== Protein content of the bovine corpus luteum on days 1–2 of the estrous cycle (rows 1–286 of 1717) ==

Corpora lutea were collected at a slaughterhouse from German Fleckvieh dairy cows and staged by the appearance of the ovaries, corpus luteum and uterus. On days 1–2 after ovulation the gland is newly forming from the collapsed follicle. Whole tissue was extracted in urea and measured by label-free mass spectrometry.

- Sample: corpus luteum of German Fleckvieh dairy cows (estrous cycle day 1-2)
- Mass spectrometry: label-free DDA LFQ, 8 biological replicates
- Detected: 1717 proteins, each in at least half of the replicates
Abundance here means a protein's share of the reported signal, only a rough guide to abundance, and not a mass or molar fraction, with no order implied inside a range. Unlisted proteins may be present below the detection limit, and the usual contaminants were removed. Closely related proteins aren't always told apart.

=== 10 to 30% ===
{"gene": "ALB", "accession": "P02769", "protein_name": "Albumin"}
{"gene": "HBB", "accession": "P02070", "protein_name": "Hemoglobin subunit beta"}

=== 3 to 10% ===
{"gene": "ACTG1", "accession": "P63258", "protein": "Actin, cytoplasmic 2"}
{"gene": "HBA", "accession": "P01966", "protein": "Hemoglobin subunit alpha"}
{"gene": "VIM", "accession": "P48616", "protein": "Vimentin"}

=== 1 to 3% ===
{"gene": "TF", "accession": "Q29443", "description": "Serotransferrin"}

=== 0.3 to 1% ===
{"gene": "A2M", "protein_id": "Q7SIH1", "protein": "Alpha-2-macroglobulin"}
{"gene": "ACTC1/ACTA1", "protein_id": "Q3ZC07", "protein": "Actin, alpha cardiac muscle 1"}
{"gene": "AHNAK", "protein_id": "A0A3Q1NE82", "protein": "AHNAK nucleoprotein"}
{"gene": "ANXA2", "protein_id": "P04272", "protein": "Annexin A2"}
{"gene": "APOA1", "protein_id": "P15497", "protein": "Apolipoprotein A-I"}
{"gene": "ATP5F1B", "protein_id": "P00829", "protein": "ATP synthase F(1) complex catalytic subunit beta, mitochondrial"}
{"gene": "C3", "protein_id": "Q2UVX4", "protein": "Complement C3"}
{"gene": "CALM", "protein_id": "P62157", "protein": "Calmodulin"}
{"gene": "CFL1", "protein_id": "Q5E9F7", "protein": "Cofilin-1"}
{"gene": "EEF1A1", "protein_id": "P68103", "protein": "Elongation factor 1-alpha 1"}
{"gene": "ENO1", "protein_id": "Q9XSJ4", "protein": "Alpha-enolase"}
{"gene": "F1MLW7", "protein_id": "F1MLW7", "protein": "Ig-like domain-containing protein"}
{"gene": "GAPDH", "protein_id": "P10096", "protein": "Glyceraldehyde-3-phosphate dehydrogenase"}
{"gene": "GSTA1", "protein_id": "A0A140T854", "protein": "Glutathione S-transferase"}
{"gene": "HPX", "protein_id": "Q3SZV7", "protein": "Hemopexin"}
{"gene": "HSD3B", "protein_id": "P14893", "protein": "3 beta-hydroxysteroid dehydrogenase/Delta 5-->4-isomerase"}
{"gene": "HSP90AA1", "protein_id": "Q76LV2", "protein": "Heat shock protein HSP 90-alpha"}
{"gene": "HSP90B1", "protein_id": "Q95M18", "protein": "Endoplasmin"}
{"gene": "HSPA5", "protein_id": "Q0VCX2", "protein": "Endoplasmic reticulum chaperone BiP"}
{"gene": "HSPA8", "protein_id": "P19120", "protein": "Heat shock cognate 71 kDa protein"}
{"gene": "HSPB1", "protein_id": "Q3T149", "protein": "Heat shock protein beta-1"}
{"gene": "PDIA3", "protein_id": "P38657", "protein": "Protein disulfide-isomerase A3"}
{"gene": "PKM", "protein_id": "A5D984", "protein": "Pyruvate kinase"}
{"gene": "PPIA", "protein_id": "P62935", "protein": "Peptidyl-prolyl cis-trans isomerase A"}
{"gene": "SERPINH1", "protein_id": "Q2KJH6", "protein": "Serpin H1"}
{"gene": "TPM2", "protein_id": "Q5KR48", "protein": "Tropomyosin beta chain"}
{"gene": "TUBA1B", "protein_id": "P81947", "protein": "Tubulin alpha-1B chain"}
{"gene": "TUBB4B", "protein_id": "Q3MHM5", "protein": "Tubulin beta-4B chain"}

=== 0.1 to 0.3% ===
{"gene_name": "A0A3Q1N3I9", "accession": "A0A3Q1N3I9", "name": "Ig-like domain-containing protein"}
{"gene_name": "ALDOA", "accession": "A6QLL8", "name": "Fructose-bisphosphate aldolase"}
{"gene_name": "ANXA1", "accession": "P46193", "name": "Annexin A1"}
{"gene_name": "ANXA6", "accession": "P79134", "name": "Annexin A6"}
{"gene_name": "ATP5F1A", "accession": "F1MLB8", "name": "ATP synthase subunit alpha"}
{"gene_name": "CALR", "accession": "P52193", "name": "Calreticulin"}
{"gene_name": "CANX", "accession": "A7Z066", "name": "Calnexin"}
{"gene_name": "CKAP4", "accession": "F1ME65", "name": "Cytoskeleton associated protein 4"}
{"gene_name": "CLTC", "accession": "P49951", "name": "Clathrin heavy chain 1"}
{"gene_name": "CYP11A1", "accession": "P00189", "name": "Cholesterol side-chain cleavage enzyme, mitochondrial"}
{"gene_name": "EEF2", "accession": "Q3SYU2", "name": "Elongation factor 2"}
{"gene_name": "EIF4A1", "accession": "Q3SZ54", "name": "Eukaryotic initiation factor 4A-I"}
{"gene_name": "EIF5A", "accession": "Q6EWQ7", "name": "Eukaryotic translation initiation factor 5A-1"}
{"gene_name": "EZR", "accession": "P31976", "name": "Ezrin"}
{"gene_name": "FASN", "accession": "F1N647", "name": "Fatty acid synthase"}
{"gene_name": "FGA", "accession": "P02672", "name": "Fibrinogen alpha chain"}
{"gene_name": "FGB", "accession": "P02676", "name": "Fibrinogen beta chain"}
{"gene_name": "FGG", "accession": "P12799", "name": "Fibrinogen gamma-B chain"}
{"gene_name": "FLNA", "accession": "F1N169", "name": "Filamin A"}
{"gene_name": "FN1", "accession": "P07589", "name": "Fibronectin"}
{"gene_name": "G5E513", "accession": "G5E513", "name": "Ig-like domain-containing protein"}
{"gene_name": "GANAB", "accession": "A0A3Q1LZU8", "name": "Glucosidase II alpha subunit"}
{"gene_name": "GC", "accession": "F1N5M2", "name": "Vitamin D-binding protein"}
{"gene_name": "GDI2", "accession": "P50397", "name": "Rab GDP dissociation inhibitor beta"}
{"gene_name": "GPI", "accession": "Q3ZBD7", "name": "Glucose-6-phosphate isomerase"}
{"gene_name": "GSN", "accession": "F1N1I6", "name": "Gelsolin"}
{"gene_name": "GSTM3", "accession": "Q2KIV8", "name": "Glutathione S-transferase"}
{"gene_name": "GSTP1", "accession": "P28801", "name": "Glutathione S-transferase P"}
{"gene_name": "HMGCS1", "accession": "A0A3Q1LPX4", "name": "Hydroxymethylglutaryl-CoA synthase"}
{"gene_name": "HNRNPA1", "accession": "P09867", "name": "Heterogeneous nuclear ribonucleoprotein A1"}
{"gene_name": "HNRNPA2B1", "accession": "A0A3Q1MME4", "name": "Heterogeneous nuclear ribonucleoproteins A2/B1"}
{"gene_name": "HNRNPK", "accession": "Q3T0D0", "name": "Heterogeneous nuclear ribonucleoprotein K"}
{"gene_name": "HSD17B12", "accession": "A6H7H3", "name": "Very-long-chain 3-oxoacyl-CoA reductase"}
{"gene_name": "HSP90AB1", "accession": "Q76LV1", "name": "Heat shock protein HSP 90-beta"}
{"gene_name": "HSPA9", "accession": "Q3ZCH0", "name": "Stress-70 protein, mitochondrial"}
{"gene_name": "HSPD1", "accession": "P31081", "name": "60 kDa heat shock protein, mitochondrial"}
{"gene_name": "HSPE1", "accession": "P61603", "name": "10 kDa heat shock protein, mitochondrial"}
{"gene_name": "KRT18", "accession": "F6S1Q0", "name": "Keratin 18"}
{"gene_name": "KRT8", "accession": "P05786", "name": "Keratin, type II cytoskeletal 8"}
{"gene_name": "LDHB", "accession": "Q5E9B1", "name": "L-lactate dehydrogenase B chain"}
{"gene_name": "LGALS1", "accession": "P11116", "name": "Galectin-1"}
{"gene_name": "LMNA", "accession": "F1MYG5", "name": "Lamin A/C"}
{"gene_name": "LUM", "accession": "Q05443", "name": "Lumican"}
{"gene_name": "MDH2", "accession": "Q32LG3", "name": "Malate dehydrogenase, mitochondrial"}
{"gene_name": "MYL6", "accession": "A0A452DID9", "name": "Myosin light chain 6"}
{"gene_name": "OXT", "accession": "P01175", "name": "Oxytocin-neurophysin 1"}
{"gene_name": "P4HB", "accession": "P05307", "name": "Protein disulfide-isomerase"}
{"gene_name": "PDIA4", "accession": "Q29RV1", "name": "Protein disulfide-isomerase A4"}
{"gene_name": "PDIA6", "accession": "F6QH94", "name": "Protein disulfide-isomerase A6"}
{"gene_name": "PGAM1", "accession": "Q3SZ62", "name": "Phosphoglycerate mutase 1"}
{"gene_name": "PGK1", "accession": "Q3T0P6", "name": "Phosphoglycerate kinase 1"}
{"gene_name": "PRDX1", "accession": "Q5E947", "name": "Peroxiredoxin-1"}
{"gene_name": "PRDX2", "accession": "Q9BGI3", "name": "Peroxiredoxin-2"}
{"gene_name": "RBP1", "accession": "P02694", "name": "Retinol-binding protein 1"}
{"gene_name": "RGN", "accession": "Q9TTJ5", "name": "Regucalcin"}
{"gene_name": "RNH1", "accession": "Q3SZN8", "name": "Ribonuclease inhibitor"}
{"gene_name": "RPSA", "accession": "P26452", "name": "Small ribosomal subunit protein uS2"}
{"gene_name": "SOD1", "accession": "P00442", "name": "Superoxide dismutase [Cu-Zn]"}
{"gene_name": "TGM2", "accession": "P51176", "name": "Protein-glutamine gamma-glutamyltransferase 2"}
{"gene_name": "TKT", "accession": "A7Z014", "name": "Transketolase"}
{"gene_name": "TLN1", "accession": "A0A3Q1MLQ7", "name": "Talin 1"}
{"gene_name": "TMSB10", "accession": "P21752", "name": "Thymosin beta-10"}
{"gene_name": "TMSB4", "accession": "P62326", "name": "Thymosin beta-4"}
{"gene_name": "TPI1", "accession": "Q5E956", "name": "Triosephosphate isomerase"}
{"gene_name": "TPM4", "accession": "F6QQ60", "name": "Tropomyosin alpha-4 chain"}
{"gene_name": "TUBB5", "accession": "Q2KJD0", "name": "Tubulin beta-5 chain"}
{"gene_name": "TXN", "accession": "O97680", "name": "Thioredoxin"}
{"gene_name": "TXNDC5", "accession": "A0A3Q1LUG9", "name": "Thioredoxin domain containing 5"}
{"gene_name": "UCHL1", "accession": "P23356", "name": "Ubiquitin carboxyl-terminal hydrolase isozyme L1"}
{"gene_name": "VCP", "accession": "Q3ZBT1", "name": "Transitional endoplasmic reticulum ATPase"}
{"gene_name": "YWHAE", "accession": "P62261", "name": "14-3-3 protein epsilon"}
{"gene_name": "YWHAZ", "accession": "P63103", "name": "14-3-3 protein zeta/delta"}

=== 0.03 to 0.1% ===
{"gene": "A0A3Q1LFQ2", "protein_id": "A0A3Q1LFQ2", "protein_name": "Tropomyosin 3"}
{"gene": "A0A3Q1LSF0", "protein_id": "A0A3Q1LSF0", "protein_name": "Ig-like domain-containing protein"}
{"gene": "A1BG", "protein_id": "Q2KJF1", "protein_name": "Alpha-1B-glycoprotein"}
{"gene": "ACAT2", "protein_id": "Q17QI3", "protein_name": "Acetyl-CoA acetyltransferase 2"}
{"gene": "ACLY", "protein_id": "Q32PF2", "protein_name": "ATP-citrate synthase"}
{"gene": "ACO2", "protein_id": "P20004", "protein_name": "Aconitate hydratase, mitochondrial"}
{"gene": "ACTA2/ACTG2", "protein_id": "P62739", "protein_name": "Actin, aortic smooth muscle"}
{"gene": "ACTN4", "protein_id": "A5D7D1", "protein_name": "Alpha-actinin-4"}
{"gene": "ACTR2", "protein_id": "A7MB62", "protein_name": "Actin-related protein 2"}
{"gene": "ACTR3", "protein_id": "P61157", "protein_name": "Actin-related protein 3"}
{"gene": "AHCY", "protein_id": "Q3MHL4", "protein_name": "Adenosylhomocysteinase"}
{"gene": "AHSG", "protein_id": "P12763", "protein_name": "Alpha-2-HS-glycoprotein"}
{"gene": "AKR1B1", "protein_id": "P16116", "protein_name": "Aldo-keto reductase family 1 member B1"}
{"gene": "ALDH1A1", "protein_id": "P48644", "protein_name": "Aldehyde dehydrogenase 1A1"}
{"gene": "ALDH2", "protein_id": "P20000", "protein_name": "Aldehyde dehydrogenase, mitochondrial"}
{"gene": "ALDOC", "protein_id": "A0A3S5ZPB0", "protein_name": "Fructose-bisphosphate aldolase"}
{"gene": "APOH", "protein_id": "P17690", "protein_name": "Beta-2-glycoprotein 1"}
{"gene": "ARF1", "protein_id": "P84080", "protein_name": "ADP-ribosylation factor 1"}
{"gene": "ARF4", "protein_id": "Q3SZF2", "protein_name": "ADP-ribosylation factor 4"}
{"gene": "ARHGDIA", "protein_id": "P19803", "protein_name": "Rho GDP-dissociation inhibitor 1"}
{"gene": "ATP1A1", "protein_id": "Q08DA1", "protein_name": "Sodium/potassium-transporting ATPase subunit alpha-1"}
{"gene": "ATP5F1D", "protein_id": "P05630", "protein_name": "ATP synthase F(1) complex subunit delta, mitochondrial"}
{"gene": "CALD1", "protein_id": "F1MLW0", "protein_name": "Caldesmon 1"}
{"gene": "CALU", "protein_id": "A0A3Q1NC75", "protein_name": "Calumenin"}
{"gene": "CAP1", "protein_id": "A6QLB7", "protein_name": "Adenylyl cyclase-associated protein"}
{"gene": "CAPZA1", "protein_id": "A4FUA8", "protein_name": "F-actin-capping protein subunit alpha-1"}
{"gene": "CCT2", "protein_id": "Q3ZBH0", "protein_name": "T-complex protein 1 subunit beta"}
{"gene": "CCT5", "protein_id": "F1MWD3", "protein_name": "T-complex protein 1 subunit epsilon"}
{"gene": "CCT8", "protein_id": "Q3ZCI9", "protein_name": "T-complex protein 1 subunit theta"}
{"gene": "CFH", "protein_id": "Q28085", "protein_name": "Complement factor H"}
{"gene": "CLIC1", "protein_id": "Q5E9B7", "protein_name": "Chloride intracellular channel protein 1"}
{"gene": "COL14A1", "protein_id": "E1BA17", "protein_name": "Collagen type XIV alpha 1 chain"}
{"gene": "COPB2", "protein_id": "P35605", "protein_name": "Coatomer subunit beta'"}
{"gene": "CRABP2", "protein_id": "Q5PXY7", "protein_name": "Cellular retinoic acid-binding protein 2"}
{"gene": "CS", "protein_id": "Q29RK1", "protein_name": "Citrate synthase, mitochondrial"}
{"gene": "CSRP1", "protein_id": "Q3MHY1", "protein_name": "Cysteine and glycine-rich protein 1"}
{"gene": "CSRP3", "protein_id": "Q4U0T9", "protein_name": "Cysteine and glycine-rich protein 3"}
{"gene": "CTSD", "protein_id": "P80209", "protein_name": "Cathepsin D"}
{"gene": "CYB5R3", "protein_id": "P07514", "protein_name": "NADH-cytochrome b5 reductase 3"}
{"gene": "DBI", "protein_id": "P07107", "protein_name": "Acyl-CoA-binding protein"}
{"gene": "DES", "protein_id": "O62654", "protein_name": "Desmin"}
{"gene": "DHCR24", "protein_id": "A6QR14", "protein_name": "24-dehydrocholesterol reductase"}
{"gene": "DPYSL2", "protein_id": "O02675", "protein_name": "Dihydropyrimidinase-related protein 2"}
{"gene": "DPYSL3", "protein_id": "A7MBI5", "protein_name": "DPYSL3 protein"}
{"gene": "DYNC1H1", "protein_id": "E1BDX8", "protein_name": "Dynein cytoplasmic 1 heavy chain 1"}
{"gene": "EEF1B", "protein_id": "Q5E983", "protein_name": "Elongation factor 1-beta"}
{"gene": "EEF1D", "protein_id": "A5D989", "protein_name": "Elongation factor 1-delta"}
{"gene": "EEF1G", "protein_id": "Q3SZV3", "protein_name": "Elongation factor 1-gamma"}
{"gene": "ERP29", "protein_id": "P81623", "protein_name": "Endoplasmic reticulum resident protein 29"}
{"gene": "F1MZ96", "protein_id": "F1MZ96", "protein_name": "Ig-like domain-containing protein"}
{"gene": "FABP3", "protein_id": "P10790", "protein_name": "Fatty acid-binding protein, heart"}
{"gene": "FDPS", "protein_id": "Q8WMY2", "protein_name": "Farnesyl pyrophosphate synthase"}
{"gene": "FDX1", "protein_id": "F1N3J0", "protein_name": "Adrenal ferredoxin"}
{"gene": "FLNB", "protein_id": "A0A3Q1M0Y7", "protein_name": "Filamin B"}
{"gene": "FSCN1", "protein_id": "Q3MHK9", "protein_name": "Fascin"}
{"gene": "G6PD", "protein_id": "A0A3Q1MM55", "protein_name": "Glucose-6-phosphate 1-dehydrogenase"}
{"gene": "GDI1", "protein_id": "P21856", "protein_name": "Rab GDP dissociation inhibitor alpha"}
{"gene": "GLG1", "protein_id": "A0A3Q1LL67", "protein_name": "Golgi apparatus protein 1"}
{"gene": "GNAI2", "protein_id": "A7MBH9", "protein_name": "Guanine nucleotide-binding protein G(i) subunit alpha-2"}
{"gene": "GNB1", "protein_id": "P62871", "protein_name": "Guanine nucleotide-binding protein G(I)/G(S)/G(T) subunit beta-1"}
{"gene": "GOT2", "protein_id": "P12344", "protein_name": "Aspartate aminotransferase, mitochondrial"}
{"gene": "GPX1", "protein_id": "P00435", "protein_name": "Glutathione peroxidase 1"}
{"gene": "GSTM1", "protein_id": "Q9N0V4", "protein_name": "Glutathione S-transferase Mu 1"}
{"gene": "H2AJ/H2AC20", "protein_id": "Q3ZBX9", "protein_name": "Histone H2A.J"}
{"gene": "H2BC12/H2BC15", "protein_id": "Q2M2T1", "protein_name": "Histone H2B type 1-K"}
{"gene": "HDLBP", "protein_id": "F1MT25", "protein_name": "Vigilin"}
{"gene": "HINT1", "protein_id": "P62958", "protein_name": "Adenosine 5'-monophosphoramidase HINT1"}
{"gene": "HMGB1", "protein_id": "P10103", "protein_name": "High mobility group protein B1"}
{"gene": "HNRNPA3", "protein_id": "E1BEG2", "protein_name": "Heteroous nuclear ribonucleoprotein A3"}
{"gene": "HNRNPAB", "protein_id": "Q3ZC44", "protein_name": "Heterogeneous nuclear ribonucleoprotein A/B"}
{"gene": "HNRNPD", "protein_id": "A5D9H5", "protein_name": "Heterogeneous nuclear ribonucleoprotein D"}
{"gene": "HNRNPL", "protein_id": "E1BIB4", "protein_name": "Heteroous nuclear ribonucleoprotein L"}
{"gene": "HNRNPM", "protein_id": "A0A3Q1MJD5", "protein_name": "Heteroous nuclear ribonucleoprotein M"}
{"gene": "HNRNPU", "protein_id": "A2VDN7", "protein_name": "Heterogeneous nuclear ribonucleoprotein U (Scaffold attachment factor A)"}
{"gene": "HRG", "protein_id": "F1MKS5", "protein_name": "Histidine-rich glycoprotein"}
{"gene": "HSD17B10", "protein_id": "O02691", "protein_name": "3-hydroxyacyl-CoA dehydrogenase type-2"}
{"gene": "HSPA1B", "protein_id": "Q27965", "protein_name": "Heat shock 70 kDa protein 1B"}
{"gene": "HSPA4", "protein_id": "E1BBY7", "protein_name": "Heat shock 70 kDa protein 4"}
{"gene": "HSPG2", "protein_id": "F1MER7", "protein_name": "Heparan sulfate proteoglycan 2"}
{"gene": "HYOU1", "protein_id": "A0A3Q1M930", "protein_name": "Hypoxia up-regulated protein 1"}
{"gene": "IDH1", "protein_id": "Q9XSG3", "protein_name": "Isocitrate dehydrogenase [NADP] cytoplasmic"}
{"gene": "IGF2R", "protein_id": "P08169", "protein_name": "Cation-independent mannose-6-phosphate receptor"}
{"gene": "IQGAP1", "protein_id": "A0A3Q1MIB0", "protein_name": "IQ motif containing GTPase activating protein 1"}
{"gene": "ITGAV", "protein_id": "P80746", "protein_name": "Integrin alpha-V"}
{"gene": "ITGB1", "protein_id": "P53712", "protein_name": "Integrin beta-1"}
{"gene": "ITIH1", "protein_id": "Q0VCM5", "protein_name": "Inter-alpha-trypsin inhibitor heavy chain H1"}
{"gene": "ITIH2", "protein_id": "A0A3Q1LK49", "protein_name": "Inter-alpha-trypsin inhibitor heavy chain 2"}
{"gene": "ITIH4", "protein_id": "Q3T052", "protein_name": "Inter-alpha-trypsin inhibitor heavy chain H4"}
{"gene": "KNG1", "protein_id": "P01044", "protein_name": "Kininogen-1"}
{"gene": "LDHA", "protein_id": "P19858", "protein_name": "L-lactate dehydrogenase A chain"}
{"gene": "LMNB1", "protein_id": "A7YY47", "protein_name": "LMNB1 protein"}
{"gene": "LOC100847119", "protein_id": "A0A3Q1LT19", "protein_name": "Ig-like domain-containing protein"}
{"gene": "LOC107131209", "protein_id": "F1MVK1", "protein_name": "Uncharacterized protein"}
{"gene": "LOC538435", "protein_id": "A0A3Q1NDV9", "protein_name": "RRM domain-containing protein"}
{"gene": "LRP1", "protein_id": "E1BGJ0", "protein_name": "LDL receptor related protein 1"}
{"gene": "MAP4", "protein_id": "P36225", "protein_name": "Microtubule-associated protein 4"}
{"gene": "MDH1", "protein_id": "Q3T145", "protein_name": "Malate dehydrogenase, cytoplasmic"}
{"gene": "MSN", "protein_id": "Q2HJ49", "protein_name": "Moesin"}
{"gene": "MVP", "protein_id": "Q3SYU9", "protein_name": "Major vault protein"}
{"gene": "MYH9", "protein_id": "F1MQ37", "protein_name": "Myosin-9"}
{"gene": "NACA", "protein_id": "Q5E9A1", "protein_name": "Nascent polypeptide-associated complex subunit alpha"}
{"gene": "NCL", "protein_id": "E1B8K6", "protein_name": "Nucleolin"}
{"gene": "NES", "protein_id": "F1MQ21", "protein_name": "Nestin"}
{"gene": "NID2", "protein_id": "F1MF97", "protein_name": "Nidogen 2"}
{"gene": "NPM1", "protein_id": "Q3T160", "protein_name": "Nucleophosmin"}
{"gene": "NUCB1", "protein_id": "Q0P569", "protein_name": "Nucleobindin-1"}
{"gene": "OGDH", "protein_id": "Q148N0", "protein_name": "2-oxoglutarate dehydrogenase complex component E1"}
{"gene": "OGN", "protein_id": "P19879", "protein_name": "Mimecan"}
{"gene": "ORM1", "protein_id": "Q3SZR3", "protein_name": "Alpha-1-acid glycoprotein"}
{"gene": "PABPC4", "protein_id": "A4IFC3", "protein_name": "Polyadenylate-binding protein"}
{"gene": "PARK7", "protein_id": "Q5E946", "protein_name": "Parkinson disease protein 7 homolog"}
{"gene": "PCBP1", "protein_id": "Q5E9A3", "protein_name": "Poly(rC)-binding protein 1"}
{"gene": "PFN1", "protein_id": "P02584", "protein_name": "Profilin-1"}
{"gene": "PGD", "protein_id": "A0A3S5ZPM3", "protein_name": "6-phosphogluconate dehydrogenase, decarboxylating"}
{"gene": "PLEC", "protein_id": "E1BF59", "protein_name": "Plectin"}
{"gene": "PLOD1", "protein_id": "A0A3Q1M7Y8", "protein_name": "Procollagen-lysine,2-oxoglutarate 5-dioxygenase 1"}
{"gene": "PNP", "protein_id": "P55859", "protein_name": "Purine nucleoside phosphorylase"}
{"gene": "PPIB", "protein_id": "P80311", "protein_name": "Peptidyl-prolyl cis-trans isomerase B"}
{"gene": "PPP2R1A", "protein_id": "Q32PI5", "protein_name": "Serine/threonine-protein phosphatase 2A 65 kDa regulatory subunit A alpha isoform"}
{"gene": "PRDX3", "protein_id": "P35705", "protein_name": "Thioredoxin-dependent peroxide reductase, mitochondrial"}
{"gene": "PRDX4", "protein_id": "Q9BGI2", "protein_name": "Peroxiredoxin-4"}
{"gene": "PRDX6", "protein_id": "O77834", "protein_name": "Peroxiredoxin-6"}
{"gene": "PRKCSH", "protein_id": "Q28034", "protein_name": "Glucosidase 2 subunit beta"}
{"gene": "PSAP", "protein_id": "P26779", "protein_name": "Prosaposin"}
{"gene": "PTBP1", "protein_id": "Q8WN55", "protein_name": "Polypyrimidine tract-binding protein 1"}
{"gene": "PTGES3", "protein_id": "Q3ZBF7", "protein_name": "Prostaglandin E synthase 3"}
{"gene": "PTX3", "protein_id": "G3X6Q8", "protein_name": "Pentraxin 3"}
{"gene": "PYGL", "protein_id": "Q0VCM4", "protein_name": "Glycogen phosphorylase, liver form"}
{"gene": "Q2KIU3", "protein_id": "Q2KIU3", "protein_name": "Protein HP-25 homolog 2"}
{"gene": "RAB11B/RAB11A", "protein_id": "Q3MHP2", "protein_name": "Ras-related protein Rab-11B"}
{"gene": "RAB1A", "protein_id": "A1L528", "protein_name": "Ras-related protein Rab-1A"}
{"gene": "RAB7A", "protein_id": "Q3T0F5", "protein_name": "Ras-related protein Rab-7a"}
{"gene": "RACK1", "protein_id": "P63243", "protein_name": "Small ribosomal subunit protein RACK1"}
{"gene": "RAN", "protein_id": "Q3T054", "protein_name": "GTP-binding nuclear protein Ran"}
{"gene": "RCN1", "protein_id": "G3N2L2", "protein_name": "Reticulocalbin 1"}
{"gene": "RCN3", "protein_id": "Q2KJ39", "protein_name": "Reticulocalbin-3"}
{"gene": "RPL12", "protein_id": "P61284", "protein_name": "Large ribosomal subunit protein uL11"}
{"gene": "RPLP0", "protein_id": "Q95140", "protein_name": "Large ribosomal subunit protein uL10"}
{"gene": "RPLP2", "protein_id": "P42899", "protein_name": "Large ribosomal subunit protein P2"}
{"gene": "RPN1", "protein_id": "A3KN04", "protein_name": "Dolichyl-diphosphooligosaccharide--protein glycosyltransferase subunit 1"}
{"gene": "RPS12", "protein_id": "Q76I81", "protein_name": "Small ribosomal subunit protein eS12"}
{"gene": "RPS3", "protein_id": "Q3T169", "protein_name": "Small ribosomal subunit protein uS3"}
{"gene": "RRBP1", "protein_id": "A0A3Q1LHT7", "protein_name": "Ribosome binding protein 1"}
{"gene": "S100A10", "protein_id": "P60902", "protein_name": "Protein S100-A10"}
{"gene": "S100A11", "protein_id": "F1MX83", "protein_name": "Protein S100"}
{"gene": "SAO", "protein_id": "Q29437", "protein_name": "Primary amine oxidase, liver isozyme"}
{"gene": "SCARB1", "protein_id": "O18824", "protein_name": "Scavenger receptor class B member 1"}
{"gene": "SERPINA3-2", "protein_id": "A2I7M9", "protein_name": "Serpin A3-2"}
{"gene": "SERPINA3-7", "protein_id": "A2I7N3", "protein_name": "Serpin A3-7"}
{"gene": "SERPINC1", "protein_id": "P41361", "protein_name": "Antithrombin-III"}
{"gene": "SET", "protein_id": "Q2TBR3", "protein_name": "SET nuclear oncogene"}
{"gene": "SFPQ", "protein_id": "E1BQ37", "protein_name": "Splicing factor proline and glutamine rich"}
{"gene": "SLC25A3", "protein_id": "P12234", "protein_name": "Solute carrier family 25 member 3"}
{"gene": "SLC25A6", "protein_id": "P32007", "protein_name": "ADP/ATP translocase 3"}
{"gene": "SND1", "protein_id": "Q863B3", "protein_name": "Staphylococcal nuclease domain-containing protein 1"}
{"gene": "SPTAN1", "protein_id": "A0A3Q1NKL1", "protein_name": "Spectrin alpha, non-erythrocytic 1"}
{"gene": "SPTBN1", "protein_id": "A0A3Q1MXU7", "protein_name": "Spectrin beta chain"}
{"gene": "ST13", "protein_id": "A7E3S8", "protein_name": "Heat shock 70kD protein binding protein"}
{"gene": "STIP1", "protein_id": "Q3ZBZ8", "protein_name": "Stress-induced-phosphoprotein 1"}
{"gene": "SYNCRIP", "protein_id": "F1MCT8", "protein_name": "Synaptotagmin binding cytoplasmic RNA interacting protein"}
{"gene": "TAGLN", "protein_id": "Q9TS87", "protein_name": "Transgelin"}
{"gene": "TAGLN2", "protein_id": "Q5E9F5", "protein_name": "Transgelin-2"}
{"gene": "TCP1", "protein_id": "Q32L40", "protein_name": "T-complex protein 1 subunit alpha"}
{"gene": "TPM1", "protein_id": "A0A3Q1LPQ6", "protein_name": "Tropomyosin alpha-1 chain"}
{"gene": "TPM3", "protein_id": "Q5KR47", "protein_name": "Tropomyosin alpha-3 chain"}
{"gene": "TPT1", "protein_id": "Q5E984", "protein_name": "Translationally-controlled tumor protein"}
{"gene": "TUBA1D", "protein_id": "Q2HJ86", "protein_name": "Tubulin alpha-1D chain"}
{"gene": "TUBA3", "protein_id": "Q32KN8", "protein_name": "Tubulin alpha-3 chain"}
{"gene": "TUBB2A", "protein_id": "E1BJB1", "protein_name": "Tubulin beta chain"}
{"gene": "TUFM", "protein_id": "P49410", "protein_name": "Elongation factor Tu, mitochondrial"}
{"gene": "UBA1", "protein_id": "A3KMV5", "protein_name": "Ubiquitin-like modifier-activating enzyme 1"}
{"gene": "VAT1", "protein_id": "F1MUP9", "protein_name": "Vesicle amine transport 1"}
{"gene": "VCL", "protein_id": "F1N789", "protein_name": "Vinculin"}
{"gene": "VDAC1", "protein_id": "P45879", "protein_name": "Non-selective voltage-gated ion channel VDAC1"}
{"gene": "VDAC2", "protein_id": "P68002", "protein_name": "Non-selective voltage-gated ion channel VDAC2"}
{"gene": "WDR1", "protein_id": "Q2KJH4", "protein_name": "WD repeat-containing protein 1"}
{"gene": "YBX1", "protein_id": "P67808", "protein_name": "Y-box-binding protein 1"}
{"gene": "YWHAB", "protein_id": "P68250", "protein_name": "14-3-3 protein beta/alpha"}
{"gene": "YWHAG", "protein_id": "P68252", "protein_name": "14-3-3 protein gamma"}
{"gene": "YWHAQ", "protein_id": "Q3SZI4", "protein_name": "14-3-3 protein theta"}

Albumin and the haemoglobin chains lead the list, as expected for the blood-filled gland just after ovulation, and plasma proteins such as transferrin, complement C3, alpha-2-macroglobulin, hemopexin and fibrinogen are also prominent. The progesterone-synthesizing enzyme 3-beta-hydroxysteroid dehydrogenase (HSD3B) already ranks among the most abundant proteins.